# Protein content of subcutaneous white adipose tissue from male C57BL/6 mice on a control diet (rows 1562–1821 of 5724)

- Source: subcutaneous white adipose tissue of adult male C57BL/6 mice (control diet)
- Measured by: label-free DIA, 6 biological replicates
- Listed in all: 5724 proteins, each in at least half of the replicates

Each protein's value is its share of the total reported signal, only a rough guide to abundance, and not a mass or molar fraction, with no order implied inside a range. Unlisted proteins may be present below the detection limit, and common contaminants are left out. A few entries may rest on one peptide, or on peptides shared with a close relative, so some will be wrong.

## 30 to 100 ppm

| symbol | protein name |
| --- | --- |
| Aak1 | AP2-associated protein kinase 1 |
| Abi1 | Abl interactor 1 |
| Acad11 | Acyl-CoA dehydrogenase family member 11 |
| Acot2 | Acyl-coenzyme A thioesterase 2, mitochondrial |
| Acp2 | Lysosomal acid phosphatase |
| Actn2 | Alpha-actinin-2 |
| Acy3 | N-acyl-aromatic-L-amino acid amidohydrolase (carboxylate-forming) |
| Add1 | Alpha-adducin |
| Adissp | Adipose-secreted signaling protein |
| Adprh | ADP-ribosylhydrolase ARH1 |
| Adss2 | Adenylosuccinate synthetase isozyme 2 |
| Agpat3 | 1-acyl-sn-glycerol-3-phosphate acyltransferase gamma |
| Akr1b8 | Aldose reductase-related protein 2 |
| Aldh3a2 | Aldehyde dehydrogenase family 3 member A2 |
| Aldh5a1 | Succinate-semialdehyde dehydrogenase, mitochondrial |
| Ankfy1 | Rabankyrin-5 |
| Ap1g1 | AP-1 complex subunit gamma-1 |
| Arf6 | ADP-ribosylation factor 6 |
| Arhgef6 | Rho guanine nucleotide exchange factor 6 |
| Arl8b | ADP-ribosylation factor-like protein 8B |
| Asl | Argininosuccinate lyase |
| Atp6v1e1 | V-type proton ATPase subunit E 1 |
| Atp6v1f | V-type proton ATPase subunit F |
| Babam1 | BRISC and BRCA1-A complex member 1 |
| Babam2 | BRISC and BRCA1-A complex member 2 |
| Baz1b | Tyrosine-protein kinase BAZ1B |
| Bcam | Basal cell adhesion molecule |
| Bche | Cholinesterase |
| Bin1 | Myc box-dependent-interacting protein 1 |
| Bzw1 | eIF5-mimic protein 2 |
| C1s1 | Complement C1s-1 subcomponent |
| C4bpa | C4b-binding protein |
| Cacybp | Calcyclin-binding protein |
| Cbr4 | 3-oxoacyl-[acyl-carrier-protein] reductase |
| Cd300lg | CMRF35-like molecule 9 |
| Cdipt | CDP-diacylglycerol--inositol 3-phosphatidyltransferase |
| Cfp | Properdin |
| Cisd2 | CDGSH iron-sulfur domain-containing protein 2 |
| Ckmt2 | Creatine kinase S-type, mitochondrial |
| Clpp | ATP-dependent Clp protease proteolytic subunit, mitochondrial |
| Cnp | 2',3'-cyclic-nucleotide 3'-phosphodiesterase |
| Col1a1 | Collagen alpha-1(I) chain |
| Col4a2 | Collagen alpha-2(IV) chain |
| Commd2 | COMM domain-containing protein 2 |
| Comt | Catechol O-methyltransferase |
| Cope | Coatomer subunit epsilon |
| Copg1 | Coatomer subunit gamma-1 |
| Copg2 | Coatomer subunit gamma-2 |
| Cops6 | COP9 signalosome complex subunit 6 |
| Cps1 | Carbamoyl-phosphate synthase [ammonia], mitochondrial |
| Cryl1 | Lambda-crystallin homolog |
| Csde1 | Cold shock domain-containing protein E1 |
| Csnk1d | Casein kinase I isoform delta |
| Cul5 | Cullin-5 |
| Dazap1 | DAZ-associated protein 1 |
| Dbn1 | Drebrin |
| Dcps | m7GpppX diphosphatase |
| Dctn3 | Dynactin subunit 3 |
| Ddah1 | N(G),N(G)-dimethylarginine dimethylaminohydrolase 1 |
| Ddx1 | ATP-dependent RNA helicase DDX1 |
| Dnajc3 | DnaJ homolog subfamily C member 3 |
| Drg2 | Developmentally-regulated GTP-binding protein 2 |
| Dync1i2 | Cytoplasmic dynein 1 intermediate chain 2 |
| Ear2 | Eosinophil cationic protein 2 |
| Ebp | 3-beta-hydroxysteroid-Delta(8),Delta(7)-isomerase |
| Eif3a | Eukaryotic translation initiation factor 3 subunit A |
| Eif3d | Eukaryotic translation initiation factor 3 subunit D |
| Eif3e | Eukaryotic translation initiation factor 3 subunit E |
| Eif3l | Eukaryotic translation initiation factor 3 subunit L |
| Eif4a2 | Eukaryotic initiation factor 4A-II |
| Eif4b | Eukaryotic translation initiation factor 4B |
| Eif4e | Eukaryotic translation initiation factor 4E |
| Eif6 | Eukaryotic translation initiation factor 6 |
| Eloc | Elongin-C |
| Engase | Cytosolic endo-beta-N-acetylglucosaminidase |
| Entpd1 | Ectonucleoside triphosphate diphosphohydrolase 1 |
| Epb41 | Protein 4.1 |
| Epb41l3 | Band 4.1-like protein 3 |
| Eps15l1 | Epidermal growth factor receptor substrate 15-like 1 |
| Ewsr1 | RNA-binding protein EWS |
| F13b | Coagulation factor XIII B chain |
| Fabp7 | Fatty acid-binding protein, brain |
| Farsa | Phenylalanine--tRNA ligase alpha subunit |
| Fcgr2 | Low affinity immunoglobulin gamma Fc region receptor II |
| Fhl3 | Four and a half LIM domains protein 3 |
| Fkbp14 | Peptidyl-prolyl cis-trans isomerase FKBP14 |
| Fkbp5 | Peptidyl-prolyl cis-trans isomerase FKBP5 |
| Fmo5 | Flavin-containing monooxygenase 5 |
| Folh1 | Glutamate carboxypeptidase 2 |
| Fuom | Fucose mutarotase |
| Gart | Trifunctional purine biosynthetic protein adenosine-3 |
| Gatd1 | Glutamine amidotransferase-like class 1 domain-containing protein 1 |
| Gga1 | ADP-ribosylation factor-binding protein GGA1 |
| Gimap4 | GTPase IMAP family member 4 |
| Gls | Glutaminase kidney isoform, mitochondrial |
| Gna13 | Guanine nucleotide-binding protein subunit alpha-13 |
| Golim4 | Golgi integral membrane protein 4 |
| Gps1 | COP9 signalosome complex subunit 1 |
| Grb2 | Growth factor receptor-bound protein 2 |
| Gstt3 | Glutathione S-transferase theta-3 |
| Gvin1 | Interferon-induced very large GTPase 1 |
| Habp2 | Factor VII-activating protease |
| Hacd2 | Very-long-chain (3R)-3-hydroxyacyl-CoA dehydratase 2 |
| Hbb-bh1 | Hemoglobin subunit beta-H1 |
| Hdac1 | Histone deacetylase 1 |
| Hdgf | Hepatoma-derived growth factor |
| Hexb | Beta-hexosaminidase subunit beta |
| Hm13 | Signal peptide peptidase |
| Hook3 | Protein Hook homolog 3 |
| Hpcal1 | Hippocalcin-like protein 1 |
| Hs1bp3 | HCLS1-binding protein 3 |
| Igsf8 | Immunoglobulin superfamily member 8 |
| Il1r2 | Interleukin-1 receptor type 2 |
| Ilf2 | Interleukin enhancer-binding factor 2 |
| Islr | Immunoglobulin superfamily containing leucine-rich repeat protein |
| Isyna1 | Inositol-3-phosphate synthase 1 |
| Ivns1abp | Influenza virus NS1A-binding protein homolog |
| Jchain | Immunoglobulin J chain |
| Kif5b | Kinesin-1 heavy chain |
| Lamtor5 | Ragulator complex protein LAMTOR5 |
| Lars1 | Leucine--tRNA ligase, cytoplasmic |
| Ldah | Lipid droplet-associated hydrolase |
| Lrrc47 | Leucine-rich repeat-containing protein 47 |
| Lsm3 | U6 snRNA-associated Sm-like protein LSm3 |
| Lsm4 | U6 snRNA-associated Sm-like protein LSm4 |
| Lsp1 | Lymphocyte-specific protein 1 |
| Lxn | Latexin |
| Lypla2 | Acyl-protein thioesterase 2 |
| Lyplal1 | Lysophospholipase-like protein 1 |
| Map1s | Microtubule-associated protein 1S |
| Mapk14 | Mitogen-activated protein kinase 14 |
| Mavs | Mitochondrial antiviral-signaling protein |
| Mbnl1 | Muscleblind-like protein 1 |
| Mecr | Enoyl-[acyl-carrier-protein] reductase, mitochondrial |
| Mfap5 | Microfibrillar-associated protein 5 |
| Micos13 | MICOS complex subunit MIC13 |
| Mpdu1 | Mannose-P-dolichol utilization defect 1 protein |
| Mri1 | Methylthioribose-1-phosphate isomerase |
| Mtx2 | Metaxin-2 |
| Mup2 | Major urinary protein 2 |
| Myh14 | Myosin-14 |
| Myl3 | Myosin light chain 3 |
| Mylk | Myosin light chain kinase, smooth muscle |
| Myof | Myoferlin |
| Nans | N-acetylneuraminate-9-phosphate synthase |
| Naxd | ATP-dependent (S)-NAD(P)H-hydrate dehydratase |
| Ncf2 | Neutrophil cytosol factor 2 |
| Ncstn | Nicastrin |
| Ndufa3 | NADH dehydrogenase [ubiquinone] 1 alpha subcomplex subunit 3 |
| Ndufa6 | NADH dehydrogenase [ubiquinone] 1 alpha subcomplex subunit 6 |
| Ndufb1 | NADH dehydrogenase [ubiquinone] 1 beta subcomplex subunit 1 |
| Ndufb2 | NADH dehydrogenase [ubiquinone] 1 beta subcomplex subunit 2, mitochondrial |
| Ndufb5 | NADH dehydrogenase [ubiquinone] 1 beta subcomplex subunit 5, mitochondrial |
| Ndufs6 | NADH dehydrogenase [ubiquinone] iron-sulfur protein 6, mitochondrial |
| Nfu1 | NFU1 iron-sulfur cluster scaffold homolog, mitochondrial |
| Niban2 | Protein Niban 2 |
| Nono | Non-POU domain-containing octamer-binding protein |
| Nras | GTPase NRas |
| Osbp | Oxysterol-binding protein 1 |
| P01786 | Ig heavy chain V region MOPC 47A |
| P2rx4 | P2X purinoceptor 4 |
| Palm | Paralemmin-1 |
| Palmd | Palmdelphin |
| Paox | Peroxisomal N(1)-acetyl-spermine/spermidine oxidase |
| Pcolce | Procollagen C-endopeptidase enhancer 1 |
| Pde3b | cGMP-inhibited 3',5'-cyclic phosphodiesterase 3B |
| Pdxdc1 | Pyridoxal-dependent decarboxylase domain-containing protein 1 |
| Pfdn2 | Prefoldin subunit 2 |
| Pfkfb1 | 6-phosphofructo-2-kinase/fructose-2,6-bisphosphatase 1 |
| Pfkp | ATP-dependent 6-phosphofructokinase, platelet type |
| Pgm3 | Phosphoacetylglucosamine mutase |
| Phpt1 | 14 kDa phosphohistidine phosphatase |
| Pi16 | Peptidase inhibitor 16 |
| Pin1 | Peptidyl-prolyl cis-trans isomerase NIMA-interacting 1 |
| Plbd1 | Phospholipase B-like 1 |
| Pmpca | Mitochondrial-processing peptidase subunit alpha |
| Pnpo | Pyridoxine-5'-phosphate oxidase |
| Poglut3 | Protein O-glucosyltransferase 3 |
| Postn | Periostin |
| Ppid | Peptidyl-prolyl cis-trans isomerase D |
| Ppm1a | Protein phosphatase 1A |
| Ppp1cb | Serine/threonine-protein phosphatase PP1-beta catalytic subunit |
| Ppp2r1b | Serine/threonine-protein phosphatase 2A 65 kDa regulatory subunit A beta isoform |
| Prmt5 | Protein arginine N-methyltransferase 5 |
| Psmb7 | Proteasome subunit beta type-7 |
| Psmc4 | 26S proteasome regulatory subunit 6B |
| Psmd7 | 26S proteasome non-ATPase regulatory subunit 7 |
| Psmf1 | Proteasome inhibitor PI31 subunit |
| Ptges3l | Putative protein PTGES3L |
| Ptprk | Receptor-type tyrosine-protein phosphatase kappa |
| Pts | 6-pyruvoyl tetrahydrobiopterin synthase |
| Purb | Transcriptional regulator protein Pur-beta |
| Q8WUR0 | Protein C19orf12 homolog |
| Rab5a | Ras-related protein Rab-5A |
| Ranbp1 | Ran-specific GTPase-activating protein |
| Rangap1 | Ran GTPase-activating protein 1 |
| Rbm15b | Putative RNA-binding protein 15B |
| Rcc2 | Protein RCC2 |
| Rela | Transcription factor p65 |
| Retnla | Resistin-like alpha |
| Rfk | Riboflavin kinase |
| Rmdn1 | Regulator of microtubule dynamics protein 1 |
| Rmdn3 | Regulator of microtubule dynamics protein 3 |
| Rpl21 | Large ribosomal subunit protein eL21 |
| Rps23 | Small ribosomal subunit protein uS12 |
| Rps29 | Small ribosomal subunit protein uS14 |
| Rraga | Ras-related GTP-binding protein A |
| Rras2 | Ras-related protein R-Ras2 |
| Sae1 | SUMO-activating enzyme subunit 1 |
| Sar1a | Small COPII coat GTPase SAR1A |
| Scpep1 | Retinoid-inducible serine carboxypeptidase |
| Selenof | Selenoprotein F |
| Selenop | Selenoprotein P |
| Sf1 | Splicing factor 1 |
| Sgce | Epsilon-sarcoglycan |
| Sh3bp1 | SH3 domain-binding protein 1 |
| Sirt2 | NAD-dependent protein deacetylase sirtuin-2 |
| Slc16a1 | Monocarboxylate transporter 1 |
| Slc25a12 | Electrogenic aspartate/glutamate antiporter SLC25A12, mitochondrial |
| Slc25a13 | Electrogenic aspartate/glutamate antiporter SLC25A13, mitochondrial |
| Snrpg | Small nuclear ribonucleoprotein G |
| Spcs3 | Signal peptidase complex subunit 3 |
| Srsf4 | Serine/arginine-rich splicing factor 4 |
| Srsf7 | Serine/arginine-rich splicing factor 7 |
| St6galnac1 | Alpha-N-acetylgalactosaminide alpha-2,6-sialyltransferase 1 |
| Sts | Steryl-sulfatase |
| Sumo1 | Small ubiquitin-related modifier 1 |
| Surf4 | Surfeit locus protein 4 |
| Syap1 | Synapse-associated protein 1 |
| Tap2 | Antigen peptide transporter 2 |
| Tbca | Tubulin-specific chaperone A |
| Timm13 | Mitochondrial import inner membrane translocase subunit Tim13 |
| Tm9sf4 | Transmembrane 9 superfamily member 4 |
| Tmco1 | Calcium load-activated calcium channel |
| Tmem33 | Transmembrane protein 33 |
| Tmod1 | Tropomodulin-1 |
| Tmx3 | Protein disulfide-isomerase TMX3 |
| Tollip | Toll-interacting protein |
| Tomm22 | Mitochondrial import receptor subunit TOM22 homolog |
| Tp53bp1 | TP53-binding protein 1 |
| Tpm1 | Tropomyosin alpha-1 chain |
| Tpm2 | Tropomyosin beta chain |
| Tpp2 | Tripeptidyl-peptidase 2 |
| Trappc1 | Trafficking protein particle complex subunit 1 |
| Trarg1 | Trafficking regulator of GLUT4 1 |
| Tubb4a | Tubulin beta-4A chain |
| Tut7 | Terminal uridylyltransferase 7 |
| Twf2 | Twinfilin-2 |
| U2af2 | Splicing factor U2AF 65 kDa subunit |
| Uba2 | SUMO-activating enzyme subunit 2 |
| Ube2r2 | Ubiquitin-conjugating enzyme E2 R2 |
| Ubfd1 | Ubiquitin domain-containing protein UBFD1 |
| Uchl3 | Ubiquitin carboxyl-terminal hydrolase isozyme L3 |
| Vamp8 | Vesicle-associated membrane protein 8 |
| Vkorc1 | Vitamin K epoxide reductase complex subunit 1 |
| Vps33b | Vacuolar protein sorting-associated protein 33B |
| Vwa8 | von Willebrand factor A domain-containing protein 8 |
| Xpo4 | Exportin-4 |
| Ybx3 | Y-box-binding protein 3 |
| Yipf3 | Protein YIPF3 |